Gallus gallus UGGT1 Uncharacterized protein [A0A1D5PIH4]

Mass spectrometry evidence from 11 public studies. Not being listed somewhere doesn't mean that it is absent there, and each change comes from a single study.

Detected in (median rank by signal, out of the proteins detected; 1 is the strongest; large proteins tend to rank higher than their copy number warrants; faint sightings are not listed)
• embryonic fibroblasts; #180 of 2300 (1 study)
• bursa of Fabricius (Gallus gallus with Reticuloendotheliosis virus); #350 of 5600 (1 study)
• DT40 cells; #770 of 5100 (2 studies, 560 to 980)
• chondrogenic micromass culture; #1100 of 5900 (1 study)
• liver; #1000 of 5300 (1 study)
• midbrain; #1500 of 5800 (1 study)
• skeletal muscle; #690 of 1000 (1 study)
• brain; #1800 of 6300 (1 study)

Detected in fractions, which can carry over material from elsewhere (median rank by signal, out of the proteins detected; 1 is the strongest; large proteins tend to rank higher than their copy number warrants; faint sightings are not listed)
• pectoralis major muscle, sarcoplasmic reticulum; #200 of 1700 (1 study)

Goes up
• chondrogenic micromass cultures from chicken embryonic limb bud chondroprogenitor cells; day 15 vs day 1 of chondrogenic culture: 1.7× (n=3)
• chondrogenic micromass cultures from chicken embryonic limb bud chondroprogenitor cells; day 6 vs day 1 of chondrogenic culture: 1.7× (n=3)

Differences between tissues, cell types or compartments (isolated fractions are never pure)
• Gallus gallus embryo cells; migrasomes (collagen) vs cell body: 2.6× higher (n=3)
• Gallus gallus embryo cells; migrasomes (trypsin) vs cell body: 2.5× higher (n=2)